**Transcription and mRNA export factor ENY2 (ENY2) in Homo sapiens (entries 1 to 206 of 618)**

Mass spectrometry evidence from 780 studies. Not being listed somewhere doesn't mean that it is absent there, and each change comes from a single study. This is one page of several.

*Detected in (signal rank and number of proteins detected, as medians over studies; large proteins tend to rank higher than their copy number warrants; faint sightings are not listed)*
* hESC-derived organoids  #410 of 7200 (1 study)
* stem cell-derived islets  #350 of 4700 (1 study)
* teratoma  #320 of 3400 (1 study)
* mobilized peripheral blood CD34+ cells  #590 of 8300 (1 study)
* neural progenitor cells  #620 of 7300 (3 studies, 460 to 790)
* PEO1 cells  #620 of 6300 (1 study)
* double-positive cells  #600 of 5800 (1 study)
* OV81.2 cells  #730 of 7200 (1 study)
* OCI cells  #490 of 2900 (1 study)
* Merkel cell carcinoma xenograft tumor (Homo sapiens with Mus musculus)  #980 of 11000 (1 study)
* Flp-In 293 cells  #840 of 7700 (1 study)
* neurons  #730 of 5800 (1 study)
* QBI-293 cells  #810 of 7000 (1 study)
* MD55A3 cells  #870 of 7700 (1 study)
* leukemic stem/progenitor cells  #990 of 7800 (1 study)
* KM12 cells  #920 of 6700 (1 study)
* lymphoma cell lines  #1100 of 9100 (1 study)
* blastocyst  #920 of 5800 (1 study)
* hematopoietic stem cells  #730 of 3500 (1 study)
* H9 embryonic stem cells  #840 of 4600 (1 study)
* iPSC-derived dopaminergic neurons  #1200 of 8800 (1 study)
* HEL cells  #940 of 5500 (1 study)
* NT2 cells  #1000 of 6100 (2 studies, 310 to 1700)
* neural stem cells  #1200 of 8400 (2 studies, 1100 to 1300)
* OV231 cells  #1100 of 7200 (1 study)
* EBC-1 cells  #960 of 5000 (2 studies, 660 to 1200)
* A375R cells  #1000 of 5600 (1 study)
* trophectoderm-like cells  #1300 of 8600 (1 study)
* SEM cells  #1300 of 8100 (1 study)
* AMO-1 cells  #940 of 3900 (2 studies, 880 to 990)
* A431 cells  #1300 of 7900 (3 studies, 1200 to 3200)
* U1 cells (Homo sapiens with Human immunodeficiency virus 1)  #1200 of 6400 (1 study)
* VL-17A cells  #1200 of 6100 (1 study)
* SK-N-BE(2)-C cells  #1100 of 4700 (1 study)
* iPSC-derived neuronal cells  #1400 of 7600 (1 study)
* telencephalic organoids  #1200 of 5900 (1 study)
* cultured adipocytes  #1200 of 6000 (1 study)
* OVCAR-3 cells  #1500 of 8700 (2 studies, 840 to 2200)
* NLF cells  #980 of 3600 (1 study)
* H441 cells  #1400 of 7600 (3 studies, 1200 to 2000)
* AC16 cells  #1300 of 6500 (2 studies, 1100 to 1500)
* pluripotent stem cells  #1300 of 5600 (1 study)
* DAOY cells  #1300 of 5900 (2 studies, 670 to 1900)
* iPSC-derived cardiomyocytes  #1400 of 6400 (4 studies, 1100 to 1700)
* BeWo b30 cells  #1100 of 4000 (1 study)
* prostate cancer organoids  #1500 of 7100 (1 study)
* Huh7 xenograft tumor (Homo sapiens with Mus musculus)  #1200 of 4400 (1 study)
* brain endothelial cells  #1600 of 8500 (1 study)
* melanoma tumor  #920 of 2700 (1 study)
* ACH-3P cells  #900 of 2600 (1 study)
* T-REx-293 cells  #1500 of 7100 (2 studies, 1200 to 1800)
* cancer cell lines  #1500 of 6900 (2 studies, 1100 to 1900)
* T47D cells  #1300 of 5600 (5 studies, 750 to 3000)
* U2OS cells  #1500 of 6500 (12 studies, middle half 1200 to 1900)
* induced neurons  #1400 of 5900 (5 studies, 350 to 3200)
* skull bone marrow  #1200 of 4300 (1 study)
* pluripotent stem cell-derived neurons  #1200 of 4100 (1 study)
* COR-L24 cells  #1700 of 8500 (1 study)
* kidney organoids  #1100 of 3500 (1 study)
* cultured cancer cells  #1700 of 8300 (1 study)
* OMM2.5 cells  #1100 of 3400 (1 study)
* iPSC-derived podocytes  #1100 of 3400 (1 study)
* MAST109 cells  #1800 of 8700 (1 study)
* aortic endothelial cells  #1700 of 8600 (1 study)
* imBMEP-A cells  #1100 of 3500 (1 study)
* HK-2 cells  #1300 of 4600 (2 studies, 1200 to 1500)
* hepatic progenitor cells  #1100 of 3400 (1 study)
* skin organoid epidermis  #1600 of 7100 (1 study)
* Mast97 cells  #1800 of 8700 (1 study)
* NBL-S cells  #1200 of 3900 (1 study)
* HEK293 cells  #1600 of 6500 (36 studies, middle half 970 to 1900)
* LNCaP AI cells  #1600 of 6700 (1 study)
* ChiPS4 cells  #1200 of 3900 (1 study)
* HEK293T cells (Homo sapiens with Severe acute respiratory syndrome coronavirus 2)  #1500 of 5200 (1 study)
* iPSC-derived midbrain dopaminergic neurons  #1700 of 6800 (2 studies, 1200 to 2100)
* kidney endothelial cells  #1900 of 8500 (1 study)
* HAP1 cells  #1700 of 7100 (10 studies, middle half 1600 to 2200)
* lung endothelial cells  #1900 of 8500 (1 study)
* HMy2.C1R cells  #1800 of 7700 (1 study)
* low-grade serous ovarian carcinoma cell lines  #1500 of 5500 (1 study)
* LP-1 cells  #1800 of 8100 (1 study)
* H460 cells  #1400 of 4800 (2 studies, 970 to 1800)
* A2780 cells  #1600 of 6100 (4 studies, 930 to 3200)
* cardiac endothelial cells  #1900 of 8400 (1 study)
* T-ALL cells  #1400 of 4800 (2 studies, 1300 to 1600)
* CD8+ CAR-T cells  #1700 of 6400 (1 study)
* brain organoids (Homo sapiens with Oropouche virus)  #1500 of 5200 (1 study)
* OPM-2 cells  #1900 of 8100 (1 study)
* liver endothelial cells  #2000 of 8400 (1 study)
* aortic smooth muscle cells  #1600 of 5300 (1 study)
* Ewing sarcoma cells  #1800 of 7300 (1 study)
* SK-BR-3 cells  #1400 of 4500 (2 studies, 750 to 2100)
* HEK293T cells  #1600 of 5600 (34 studies, middle half 1200 to 2300)
* Panc-1 cells  #1700 of 6200 (6 studies, 1300 to 3200)
* lentoid bodies  #2000 of 8700 (1 study)
* SU-DIPGXIII cells  #1100 of 2600 (1 study)
* A549-ACE2 cells (Homo sapiens with Severe acute respiratory syndrome-related coronavirus)  #1700 of 5700 (1 study)
* blood outgrowth endothelial cells  #2000 of 8300 (1 study)
* HEK293 Flp-In cells  #2100 of 8400 (1 study)
* SH-SY5Y cells  #2000 of 7500 (13 studies, middle half 1300 to 2100)
* endothelial colony forming cells  #2100 of 8300 (1 study)
* differentiated neural progenitor cells  #1700 of 5900 (1 study)
* BE(2)-C cells  #1700 of 5400 (2 studies, 1400 to 1900)
* diffuse intrinsic pontine glioma cells  #790 of 1200 (1 study)
* MCF-7 cells  #1700 of 5400 (25 studies, middle half 960 to 2200)
* HMEC-1 cells  #1300 of 3300 (1 study)
* vertebra  #1700 of 5700 (1 study)
* A549-ACE2 cells  #1700 of 5400 (2 studies, 1600 to 1700)
* stem cell-derived cerebral organoids  #1700 of 5600 (1 study)
* A549 cells (Homo sapiens with Influenza A virus)  #2100 of 8600 (3 studies, 1400 to 3700)
* A549-ACE2 cells (Homo sapiens with Severe acute respiratory syndrome coronavirus 2)  #1700 of 5400 (2 studies, 1600 to 1800)
* GSC456 glioblastoma stem cells  #1900 of 7000 (1 study)
* 1BR3-hTERT cells  #2000 of 7400 (1 study)
* T2 cells  #1600 of 4700 (1 study)
* induced hepatocytes  #1800 of 5900 (1 study)
* CD4+ T cells  #2100 of 7700 (2 studies, 1700 to 2400)
* SK-N-BE(2) cells  #1900 of 6600 (2 studies, 1500 to 2300)
* K562 cells  #1800 of 6100 (17 studies, middle half 1200 to 2300)
* T cells  #1500 of 3900 (2 studies, 910 to 2000)
* Hep3B2.1-7 cells  #1900 of 6600 (1 study)
* MDA-MB-415 cells  #1500 of 4000 (1 study)
* MelJuSo cells  #1700 of 5000 (2 studies, 970 to 2400)
* THP-1 macrophages  #1700 of 4900 (7 studies, 980 to 4800)
* prostate cancer cells  #2200 of 8400 (2 studies, 1700 to 2600)
* mesangial cells  #2000 of 6800 (1 study)
* A375 cells  #1800 of 6000 (12 studies, middle half 1200 to 2400)
* HT-29 cells  #2200 of 8300 (4 studies, 1200 to 2400)
* lung adenocarcinoma cells  #2000 of 7100 (2 studies, 1200 to 2800)
* pancreatic islets  #2000 of 6900 (1 study)
* Jurkat cells  #1900 of 6300 (16 studies, middle half 1000 to 2300)
* iPSC-derived midbrain progenitor cells  #2000 of 6700 (1 study)
* RPE1 cells  #1500 of 3800 (4 studies, 1000 to 1800)
* C3A cells  #1400 of 3400 (1 study)
* EA.hy926 cells  #2100 of 7900 (2 studies, 1400 to 2800)
* RPMI-8226 cells  #1900 of 6200 (2 studies, 1800 to 2000)
* 1321N1 cells  #2500 of 11000 (1 study)
* transplanted colon organoids  #1700 of 4700 (1 study)
* colon organoids  #2100 of 7500 (1 study)
* OE33 cells  #1700 of 4600 (2 studies, 1200 to 2100)
* cerebral organoids  #1800 of 5400 (7 studies, 1000 to 2700)
* MKL-1 cells (Homo sapiens with Merkel cell polyomavirus)  #1500 of 3900 (1 study)
* ALL-SIL cells  #1400 of 3300 (1 study)
* HSC-6 cells  #1400 of 3200 (1 study)
* pericytes (Homo sapiens with Severe acute respiratory syndrome coronavirus 2)  #2000 of 6500 (1 study)
* CD4+CCR6+ T cells  #1700 of 5000 (1 study)
* frontal lobe  #1300 of 3000 (1 study)
* cholangiocytes  #2100 of 7500 (1 study)
* peripheral blood leukocytes  #1600 of 4100 (1 study)
* SeAx cells  #1500 of 3500 (1 study)
* THP-1 cells (Homo sapiens with Mycobacterium marinum)  #1400 of 3100 (1 study)
* HPB-ALL cells  #1400 of 3200 (1 study)
* THP-1 cells (Homo sapiens with Semliki Forest virus)  #1800 of 4900 (1 study)
* induced pluripotent stem cells  #2200 of 7700 (17 studies, middle half 1200 to 2500)
* OCI-AML2 cells  #1800 of 5200 (2 studies, 1600 to 2000)
* breast tumor  #1800 of 4700 (4 studies, 970 to 3900)
* embryonic stem cells  #2200 of 7200 (5 studies, 1200 to 4500)
* RKO cells  #2000 of 5900 (5 studies, 1200 to 3500)
* MOLT-4 cells  #1900 of 5600 (2 studies, 1400 to 2500)
* BEAS-2B cells  #1800 of 5100 (2 studies, 540 to 3100)
* NB1 cells  #2300 of 8300 (2 studies, 1600 to 3100)
* pancreatic duct-like organoids  #1800 of 5200 (2 studies, 1500 to 2200)
* SNU-423 cells  #2100 of 6600 (1 study)
* LOUCY cells  #1600 of 3600 (1 study)
* choroid plexus organoids  #2000 of 6300 (1 study)
* P12-ICHIKAWA cells  #1500 of 3300 (1 study)
* TIG-3 cells  #2100 of 6700 (1 study)
* CCRF-CEM cells  #1600 of 3600 (1 study)
* KYSE-270 cells  #2400 of 8300 (1 study)
* HK-2 cells (Homo sapiens with Severe acute respiratory syndrome coronavirus 2)  #1700 of 4300 (1 study)
* N/TERT-1 keratinocytes  #2200 of 6900 (1 study)
* coronary artery endothelial cells  #1800 of 4700 (3 studies, 850 to 1900)
* SKOV3-IP1 cells  #2100 of 6300 (1 study)
* AC16 cells (Homo sapiens with Severe acute respiratory syndrome coronavirus 2)  #1800 of 4400 (1 study)
* SCC-25 cells  #1500 of 3300 (1 study)
* pheochromocytoma cells  #1600 of 3600 (1 study)
* proximal tubular epithelial cells  #2100 of 6400 (1 study)
* KARPAS-45 cells  #1600 of 3400 (1 study)
* HCC1937 cells  #1700 of 4100 (1 study)
* LGG275 astrocytoma cells  #2000 of 5300 (1 study)
* medulloblastoma tumor  #2500 of 8300 (1 study)
* UM-UC-3 cells  #2000 of 5200 (1 study)
* mesenchymal stem cells  #2400 of 7500 (1 study)
* KCNR cells  #2600 of 8700 (1 study)
* exocrine pancreas  #2100 of 5800 (2 studies, 1900 to 2300)
* pericytes (Homo sapiens with Human immunodeficiency virus 1 with Severe acute respiratory syndrome coronavirus 2)  #2200 of 6500 (1 study)
* hepatocyte-like cells  #1600 of 3300 (1 study)
* LNCaP cells  #2200 of 6400 (4 studies, 1600 to 3100)
* H1299 cells  #2100 of 5900 (2 studies, 1900 to 2400)
* SD-1 cells  #2100 of 5700 (1 study)
* NCI-H660 cells  #2700 of 9500 (1 study)
* Huh7 cells  #2400 of 7300 (8 studies, middle half 1600 to 2600)
* WM239A cells  #2400 of 7200 (1 study)
* PEER cells  #1600 of 3400 (1 study)
* KMS-34 cells  #1900 of 4700 (1 study)
* colorectal tumor  #2500 of 8000 (2 studies, 2100 to 2900)
* SK-OV-3 cells  #1100 of 1700 (3 studies, 400 to 3400)
* hTERT RPE-1 cells  #2500 of 7800 (2 studies, 1700 to 3300)
* AML cells  #2200 of 5800 (4 studies, 980 to 3300)
* SK-N-SH cells  #1600 of 3300 (1 study)
* HaCaT cells  #2200 of 5800 (5 studies, 1500 to 4500)
* THP-1 cells  #2000 of 4800 (10 studies, middle half 1400 to 2100)
* LPS141 cells  #2600 of 8200 (1 study)
* colorectal cancer organoids  #2300 of 6300 (2 studies, 1400 to 3200)
* CD34+ hematopoietic stem/progenitor cells  #2400 of 7000 (1 study)
* SW620 cells  #2400 of 6800 (3 studies, 2000 to 3800)
* OCI-AML5 cells  #2200 of 5900 (1 study)